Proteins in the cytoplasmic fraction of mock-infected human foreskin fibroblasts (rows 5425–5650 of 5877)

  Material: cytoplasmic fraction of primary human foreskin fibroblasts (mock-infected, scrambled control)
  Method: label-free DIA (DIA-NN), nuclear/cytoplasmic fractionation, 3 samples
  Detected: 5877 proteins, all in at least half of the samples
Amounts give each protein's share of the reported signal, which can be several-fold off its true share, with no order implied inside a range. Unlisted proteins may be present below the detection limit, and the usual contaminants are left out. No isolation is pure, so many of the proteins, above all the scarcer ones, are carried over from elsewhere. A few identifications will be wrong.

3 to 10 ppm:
Symbol	Accession	Description	Usual location
ABHD13	Q7L211	Protein ABHD13	membrane
ABL1	P00519	Tyrosine-protein kinase ABL1	cytoplasm and cytoskeleton
ACBD5	Q5T8D3	Acyl-CoA-binding domain-containing protein 5	peroxisome
AFF4	Q9UHB7	AF4/FMR2 family member 4	nucleus and chromosome
AHDC1	Q5TGY3	Transcription factor Gibbin	nucleus and chromosome
AKAP10	O43572	A-kinase anchor protein 10, mitochondrial	mitochondrion and membrane
AKTIP	Q9H8T0	AKT-interacting protein	cytoplasm and cell membrane
ALG10/ALG10B	Q5BKT4	Dol-P-Glc:Glc(2)Man(9)GlcNAc(2)-PP-Dol alpha-1,2-glucosyltransferase	endoplasmic reticulum
ANGEL2	Q5VTE6	Protein angel homolog 2	
ANGPTL2	Q9UKU9	Angiopoietin-related protein 2	secreted
ANKRD40	Q6AI12	Ankyrin repeat domain-containing protein 40	
ANKRD52	Q8NB46	Serine/threonine-protein phosphatase 6 regulatory ankyrin repeat subunit C	
APOBEC3G	Q9HC16	DNA dC->dU-editing enzyme APOBEC-3G	cytoplasm and nucleus
ARAP3	Q8WWN8	Arf-GAP with Rho-GAP domain, ANK repeat and PH domain-containing protein 3	cytoplasm and cytoskeleton
ARHGAP26	Q9UNA1	Rho GTPase-activating protein 26	endosome membrane and cytoplasm
ARID1A	O14497	AT-rich interactive domain-containing protein 1A	nucleus
ARL10	Q8N8L6	ADP-ribosylation factor-like protein 10	
ARNT	P27540	Aryl hydrocarbon receptor nuclear translocator	nucleus
ARSL	P51690	Arylsulfatase L	Golgi
ASF1A	Q9Y294	Histone chaperone ASF1A	nucleus and chromosome
ASH2L	Q9UBL3	Set1/Ash2 histone methyltransferase complex subunit ASH2	nucleus
ATF7	P17544	Cyclic AMP-dependent transcription factor ATF-7	nucleus and nucleoplasm
ATG2A	Q2TAZ0	Autophagy-related protein 2 homolog A	preautophagosomal structure membrane and lipid droplet
ATP11B	Q9Y2G3	Phospholipid-transporting ATPase IF	recycling endosome membrane and early endosome
ATP7A	Q04656	Copper-transporting ATPase 1	Golgi and cell membrane
ATRX	P46100	Transcriptional regulator ATRX	nucleus and chromosome
ATXN1	P54253	Ataxin-1	cytoplasm and nucleus
B3GALT6	Q96L58	Beta-1,3-galactosyltransferase 6	Golgi
BCAM	P50895	Basal cell adhesion molecule	cell membrane
BRD1	O95696	Bromodomain-containing protein 1	nucleus and chromosome
C11orf96	Q7Z7L8	Uncharacterized protein C11orf96	cytoplasm
C1orf52	Q8N6N3	UPF0690 protein C1orf52	
C2CD2	Q9Y426	C2 domain-containing protein 2	membrane
C3orf38	Q5JPI3	Uncharacterized protein C3orf38	
C5orf22	Q49AR2	UPF0489 protein C5orf22	
CABIN1	Q9Y6J0	Calcineurin-binding protein cabin-1	nucleus
CCDC97	Q96F63	Coiled-coil domain-containing protein 97	nucleus
CCNB1	P14635	G2/mitotic-specific cyclin-B1	cytoplasm and nucleus
CCNY	Q8ND76	Cyclin-Y	cell membrane and nucleus
CDAN1	Q8IWY9	Codanin-1	cytoplasm and nucleus
CDC37L1	Q7L3B6	Hsp90 co-chaperone Cdc37-like 1	cytoplasm
CDK12	Q9NYV4	Cyclin-dependent kinase 12	nucleus
CDK19	Q9BWU1	Cyclin-dependent kinase 19	cytoplasm and perinuclear region
CEND1	Q8N111	Cell cycle exit and neuronal differentiation protein 1	membrane
CEP43	O95684	Centrosomal protein 43	cytoplasm and cytoskeleton
CERS6	Q6ZMG9	Ceramide synthase 6	endoplasmic reticulum
CLU	P10909	Clusterin	secreted and cytoplasm
COQ9	O75208	Ubiquinone biosynthesis protein COQ9, mitochondrial	mitochondrion
CSNK1G1/CSNK1G3	Q9HCP0	Casein kinase I isoform gamma-1	cytoplasm
CWC22	Q9HCG8	Pre-mRNA-splicing factor CWC22 homolog	nucleus
DCBLD2	Q96PD2	Discoidin, CUB and LCCL domain-containing protein 2	membrane
DENND3	A2RUS2	DENN domain-containing protein 3	cytoplasm
DHRSX	Q8N5I4	Polyprenol dehydrogenase	lipid droplet and secreted
DNAJB5	O75953	DnaJ homolog subfamily B member 5	
DPH1	Q9BZG8	2-(3-amino-3-carboxypropyl)histidine synthase subunit 1	nucleus and cytoplasm
DPP8	Q6V1X1	Dipeptidyl peptidase 8	cytoplasm
DSC2	Q02487	Desmocollin-2	cell membrane and cell junction
DSEL	Q8IZU8	Dermatan-sulfate epimerase-like protein	membrane
EED	O75530	Polycomb protein EED	nucleus and chromosome
EEF1AKMT2	Q5JPI9	EEF1A lysine methyltransferase 2	cytoplasm and nucleus
EEF2K	O00418	Eukaryotic elongation factor 2 kinase	
EFNB1	P98172	Ephrin-B1	cell membrane and membrane raft
EMSY	Q7Z589	BRCA2-interacting transcriptional repressor EMSY	nucleus
ENOSF1	Q7L5Y1	Mitochondrial enolase superfamily member 1	mitochondrion
EPB41	P11171	Protein 4.1	cytoplasm and cytoskeleton
ERCC5	P28715	DNA excision repair protein ERCC-5	nucleus and chromosome
ESS2	Q96DF8	Splicing factor ESS-2 homolog	nucleus
EXOSC10	Q01780	Exosome complex component 10	cytoplasm and nucleus
EXOSC5	Q9NQT4	Exosome complex component RRP46	nucleus and nucleolus
FAM234A	Q9H0X4	Protein FAM234A	membrane
FARP2	O94887	FERM, ARHGEF and pleckstrin domain-containing protein 2	
FBXO21	O94952	F-box only protein 21	
FBXO3	Q9UK99	F-box only protein 3	nucleus
FBXW11	Q9UKB1	F-box/WD repeat-containing protein 11	cytoplasm and nucleus
FER	P16591	Tyrosine-protein kinase Fer	cytoplasm and cytoskeleton
FGFR1	P11362	Fibroblast growth factor receptor 1	cell membrane and nucleus
FOXK2	Q01167	Forkhead box protein K2	nucleus and cytoplasm
GATAD2A	Q86YP4	Transcriptional repressor p66-alpha	nucleus and chromosome
GDAP1	Q8TB36	Ganglioside-induced differentiation-associated protein 1	mitochondrion and cytoplasm
GJC1	P36383	Gap junction gamma-1 protein	cell membrane and cell junction
GLMP	Q8WWB7	Glycosylated lysosomal membrane protein	lysosome
GNB4	Q9HAV0	Guanine nucleotide-binding protein subunit beta-4	
GORASP1	Q9BQQ3	Golgi reassembly-stacking protein 1	Golgi and endoplasmic reticulum
GPALPP1	Q8IXQ4	GPALPP motifs-containing protein 1	
GSTCD	Q8NEC7	Glutathione S-transferase C-terminal domain-containing protein	cytoplasm
GTF2H1	P32780	General transcription factor IIH subunit 1	nucleus
HACE1	Q8IYU2	E3 ubiquitin-protein ligase HACE1	Golgi and cytoplasm
HCFC2	Q9Y5Z7	Host cell factor 2	cytoplasm and nucleus
HECTD4	Q9Y4D8	Probable E3 ubiquitin-protein ligase HECTD4	membrane
HERC3	Q15034	Probable E3 ubiquitin-protein ligase HERC3	cytoplasm and cytoplasmic vesicle
HIGD1A	Q9Y241	HIG1 domain family member 1A, mitochondrial	mitochondrion
IFT74	Q96LB3	Intraflagellar transport protein 74 homolog	cell projection and cilium
INPP5K	Q9BT40	Inositol polyphosphate 5-phosphatase K	endoplasmic reticulum and cytoplasm
INTS11	Q5TA45	Integrator complex subunit 11	nucleus and cytoplasm
INTS14	Q96SY0	Integrator complex subunit 14	nucleus
INTS7	Q9NVH2	Integrator complex subunit 7	nucleus and chromosome
KATNA1	O75449	Katanin p60 ATPase-containing subunit A1	cytoplasm and midbody
KIAA0513	O60268	Uncharacterized protein KIAA0513	cytoplasm
KIF2C	Q99661	Kinesin-like protein KIF2C	cytoplasm and cytoskeleton
KIN	O60870	DNA/RNA-binding protein KIN17	nucleus and cytoplasm
KLF16	Q9BXK1	Krueppel-like factor 16	nucleus
KLHL11	Q9NVR0	Kelch-like protein 11	
KSR1	Q8IVT5	Kinase suppressor of Ras 1	cytoplasm and membrane
LACC1	Q8IV20	Purine nucleoside phosphorylase LACC1	cytoplasm and nucleus
LETMD1	Q6P1Q0	LETM1 domain-containing protein 1	mitochondrion and nucleus
LRCH2	Q5VUJ6	Leucine-rich repeat and calponin homology domain-containing protein 2	
LRRC20	Q8TCA0	Leucine-rich repeat-containing protein 20	
LRRC7/ERBIN	Q96NW7	Leucine-rich repeat-containing protein 7	cytoplasm and postsynaptic density
MACO1	Q8N5G2	Macoilin	nucleus and cell projection
MAGED1	Q9Y5V3	Melanoma-associated antigen D1	cytoplasm and cell membrane
MAP3K7	O43318	Mitogen-activated protein kinase kinase kinase 7	cytoplasm and cell membrane
MBLAC1	A4D2B0	Metallo-beta-lactamase domain-containing protein 1	cytoplasm and cytosol
MCC	P23508	Colorectal mutant cancer protein	cell membrane and cell projection
MDFIC	Q9P1T7	MyoD family inhibitor domain-containing protein	nucleus and nucleolus
ME3	Q16798	NADP-dependent malic enzyme, mitochondrial	mitochondrion
MED17	Q9NVC6	Mediator of RNA polymerase II transcription subunit 17	nucleus
MED24	O75448	Mediator of RNA polymerase II transcription subunit 24	nucleus
MFAP1	P55081	Microfibrillar-associated protein 1	nucleus
MIB1	Q86YT6	E3 ubiquitin-protein ligase MIB1	cytoplasm and cytoskeleton
MICALL2	Q8IY33	MICAL-like protein 2	cell membrane and cell junction
MIDEAS	Q6PJG2	Mitotic deacetylase-associated SANT domain protein	nucleus
MORC2	Q9Y6X9	ATPase MORC2	nucleus and cytoplasm
MRPL20	Q9BYC9	Large ribosomal subunit protein bL20m	mitochondrion
MRTFA	Q969V6	Myocardin-related transcription factor A	cytoplasm and nucleus
MRTFB	Q9ULH7	Myocardin-related transcription factor B	nucleus
MTFR1L	Q9H019	Mitochondrial fission regulator 1-like	mitochondrion
MYPN	Q86TC9	Myopalladin	cytoplasm and nucleus
NAAA	Q02083	N-acylethanolamine-hydrolyzing acid amidase	lysosome and membrane
NCOA3	Q9Y6Q9	Nuclear receptor coactivator 3	cytoplasm and nucleus
NECTIN3	Q9NQS3	Nectin-3	cell membrane and postsynaptic cell membrane
NFATC2	Q13469	Nuclear factor of activated T-cells, cytoplasmic 2	cytoplasm and nucleus
NFKBIE	O00221	NF-kappa-B inhibitor epsilon	cytoplasm
NHEJ1	Q9H9Q4	Non-homologous end-joining factor 1	nucleus and chromosome
NIPA1	Q7RTP0	Magnesium transporter NIPA1	cell membrane and early endosome
NIPBL	Q6KC79	Nipped-B-like protein	nucleus and chromosome
NKIRAS1	Q9NYS0	NF-kappa-B inhibitor-interacting Ras-like protein 1	cytoplasm
NOMO3/NOMO2	P69849	BOS complex subunit NOMO3	endoplasmic reticulum
NRF1	Q16656	Nuclear respiratory factor 1	nucleus
NSMCE1	Q8WV22	Non-structural maintenance of chromosomes element 1 homolog	nucleus and chromosome
OGFOD2	Q6N063	2-oxoglutarate and iron-dependent oxygenase domain-containing protein 2	
ORC2	Q13416	Origin recognition complex subunit 2	nucleus
OSMR	Q99650	Oncostatin-M-specific receptor subunit beta	membrane
P4HA3	Q7Z4N8	Prolyl 4-hydroxylase subunit alpha-3	endoplasmic reticulum
PACS2	Q86VP3	Phosphofurin acidic cluster sorting protein 2	endoplasmic reticulum and mitochondrion
PEX19	P40855	Peroxisomal biogenesis factor 19	cytoplasm and peroxisome
PGM5	Q15124	Phosphoglucomutase-like protein 5	cell junction and adherens junction
PHAF1	Q9BSU1	Phagosome assembly factor 1	cytoplasm and preautophagosomal structure
PITPNM1	O00562	Membrane-associated phosphatidylinositol transfer protein 1	cytoplasm and Golgi
PLEKHG2	Q9H7P9	Pleckstrin homology domain-containing family G member 2	
POGZ	Q7Z3K3	Pogo transposable element with ZNF domain	nucleus and chromosome
POLA1	P09884	DNA polymerase alpha catalytic subunit	nucleus and cytoplasm
POLDIP3	Q9BY77	Polymerase delta-interacting protein 3	nucleus and cytoplasm
POLR3D	P05423	DNA-directed RNA polymerase III subunit RPC4	nucleus
POLRMT	O00411	DNA-directed RNA polymerase, mitochondrial	mitochondrion
POMK	Q9H5K3	Protein O-mannose kinase	endoplasmic reticulum
POMP	Q9Y244	Proteasome maturation protein	cytoplasm and cytosol
PPIL2	Q13356	RING-type E3 ubiquitin-protein ligase PPIL2	nucleus
PRIM2	P49643	DNA primase large subunit	
PSTPIP2	Q9H939	Proline-serine-threonine phosphatase-interacting protein 2	cytoplasm and membrane
PYROXD1	Q8WU10	Pyridine nucleotide-disulfide oxidoreductase domain-containing protein 1	nucleus and cytoplasm
RAB28	P51157	Ras-related protein Rab-28	cell membrane and cytoplasm
RAD9A	Q99638	Cell cycle checkpoint control protein RAD9A	nucleus
RAMAC	Q9BTL3	RNA guanine-N7 methyltransferase activating subunit	nucleus
RNF146	Q9NTX7	E3 ubiquitin-protein ligase RNF146	cytoplasm and cytosol
RNF170	Q96K19	E3 ubiquitin-protein ligase RNF170	endoplasmic reticulum
RPP40	O75818	Ribonuclease P protein subunit p40	nucleus and nucleolus
RPRD1A	Q96P16	Regulation of nuclear pre-mRNA domain-containing protein 1A	nucleus
RRN3	Q9NYV6	RNA polymerase I-specific transcription initiation factor RRN3	nucleus and nucleolus
S100A9	P06702	Protein S100-A9	secreted and cytoplasm
SAMD1	Q6SPF0	Sterile alpha motif domain-containing protein 1	nucleus and chromosome
SAMD8	Q96LT4	Sphingomyelin synthase-related protein 1	endoplasmic reticulum
SCAF11	Q99590	Protein SCAF11	nucleus
SCD5	Q86SK9	Stearoyl-CoA desaturase 5	endoplasmic reticulum
SENP8	Q96LD8	Sentrin-specific protease 8	
SETX	Q7Z333	Probable helicase senataxin	nucleus and nucleoplasm
SLC35A1	P78382	CMP-sialic acid transporter	Golgi
SLC5A3	P53794	Sodium/myo-inositol cotransporter	apical cell membrane and basolateral cell membrane
SNX19	Q92543	Sorting nexin-19	early endosome membrane and cytoplasmic vesicle membrane
SPIRE1	Q08AE8	Protein spire homolog 1	cytoplasm and cytoskeleton
SRBD1	Q8N5C6	S1 RNA-binding domain-containing protein 1	
STARD5	Q9NSY2	StAR-related lipid transfer protein 5	
STK38L	Q9Y2H1	Serine/threonine-protein kinase 38-like	cytoplasm and cytoskeleton
STOML1	Q9UBI4	Stomatin-like protein 1	membrane and late endosome membrane
STRADA	Q7RTN6	STE20-related kinase adapter protein alpha	nucleus and cytoplasm
SUFU	Q9UMX1	Suppressor of fused homolog	cytoplasm and nucleus
SULF1	Q8IWU6	Extracellular sulfatase Sulf-1	endoplasmic reticulum and Golgi
TACC2	O95359	Transforming acidic coiled-coil-containing protein 2	cytoplasm and nucleus
TACC3	Q9Y6A5	Transforming acidic coiled-coil-containing protein 3	cytoplasm and cytoskeleton
TADA2B	Q86TJ2	Transcriptional adapter 2-beta	nucleus
TAF7	Q15545	Transcription initiation factor TFIID subunit 7	nucleus
TANC1	Q9C0D5	Protein TANC1	postsynaptic density
TBC1D7	Q9P0N9	TBC1 domain family member 7	lysosome and cytoplasmic vesicle
TENT5A	Q96IP4	Terminal nucleotidyltransferase 5A	cytoplasm
THNSL1	Q8IYQ7	Threonine synthase-like 1	
THOC3	Q96J01	THO complex subunit 3	nucleus
TIMM17B	O60830	Mitochondrial import inner membrane translocase subunit Tim17-B	mitochondrion
TMEM135	Q86UB9	Transmembrane protein 135	mitochondrion and peroxisome
TMEM168	Q9H0V1	Transmembrane protein 168	nucleus
TMEM185B	Q9H7F4	Transmembrane protein 185B	membrane
TMEM231	Q9H6L2	Transmembrane protein 231	cell projection and cilium membrane
TMEM51	Q9NW97	Transmembrane protein 51	membrane
TMPPE	Q6ZT21	Transmembrane protein with metallophosphoesterase domain	membrane
TOX4	O94842	TOX high mobility group box family member 4	nucleus and chromosome
TRPM4	Q8TD43	Transient receptor potential cation channel subfamily M member 4	cell membrane and endoplasmic reticulum
TTC13	Q8NBP0	Tetratricopeptide repeat protein 13	
TXNL4A	P83876	Thioredoxin-like protein 4A	nucleus
USP25	Q9UHP3	Ubiquitin carboxyl-terminal hydrolase 25	cytoplasm and nucleus
USP34	Q70CQ2	Ubiquitin carboxyl-terminal hydrolase 34	
USP53	Q70EK8	Ubiquitin carboxyl-terminal hydrolase 53	cell junction and tight junction
UTP18	Q9Y5J1	U3 small nucleolar RNA-associated protein 18 homolog	nucleus and nucleolus
UTP20	O75691	Small subunit processome component 20 homolog	nucleus and nucleolus
VAMP4	O75379	Vesicle-associated membrane protein 4	Golgi
WDR33	Q9C0J8	pre-mRNA 3' end processing protein WDR33	nucleus
WDR47	O94967	WD repeat-containing protein 47	cytoplasm and cytoskeleton
WDR54	Q9H977	WD repeat-containing protein 54	vesicle and cytoplasm
WTAP	Q15007	Pre-mRNA-splicing regulator WTAP	nucleus and nucleoplasm
WWC2	Q6AWC2	Protein WWC2	cytoplasm and cytosol
ZC3H18	Q86VM9	Zinc finger CCCH domain-containing protein 18	nucleus
ZC3HC1	Q86WB0	Zinc finger C3HC-type protein 1	nucleus
ZDHHC5	Q9C0B5	Palmitoyltransferase ZDHHC5	cell membrane and synapse
ZDHHC8	Q9ULC8	Palmitoyltransferase ZDHHC8	Golgi and mitochondrion
ZFTRAF1	P0DTL6	Zinc finger TRAF-type-containing protein 1	cytoplasm and perinuclear region
ZFYVE21	Q9BQ24	Zinc finger FYVE domain-containing protein 21	cell junction and focal adhesion
ZNF326	Q5BKZ1	DBIRD complex subunit ZNF326	nucleus
ZNF654	Q8IZM8	Zinc finger protein 654	nucleus
ZNF865	P0CJ78	Zinc finger protein 865	nucleus